# Acetyltransferase (NCU07589) in Neurospora crassa

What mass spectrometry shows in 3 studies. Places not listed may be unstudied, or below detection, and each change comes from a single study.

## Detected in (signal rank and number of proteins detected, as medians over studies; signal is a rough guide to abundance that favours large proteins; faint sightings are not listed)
* cultured cells | #950 of 3200 (2 studies, 810 to 1100)
* mycelium | #1400 of 3600 (1 study)
* conidia | #2100 of 3600 (1 study)